# Securin-like protein (ify-1) in Caenorhabditis elegans

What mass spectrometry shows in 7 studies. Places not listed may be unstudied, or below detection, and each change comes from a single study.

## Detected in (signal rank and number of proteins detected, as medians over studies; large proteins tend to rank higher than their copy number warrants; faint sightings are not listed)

  whole body; no. 1500 of 5700 (2 studies, 1500 to 1600)
  whole organism; no. 2200 of 4500 (3 studies, 2000 to 2500)

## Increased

  cisplatin (300 ug/ml, 6 h) vs untreated [1-day-old adult Caenorhabditis elegans wild-type worms]: 2.4× (n=4)

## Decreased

  tif-1A RNAi vs control RNAi at adult day 12 [whole adult Caenorhabditis elegans worms fed E. coli HT115]: 2.8× (n=5)

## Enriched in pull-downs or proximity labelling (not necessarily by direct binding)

  DAF-16::TurboID pull-down vs control line pull-down, wild-type background [streptavidin pull-downs of biotinylated proteins from whole Caenorhabditis elegans animals]: quantified only in DAF-16 wild type (n=3)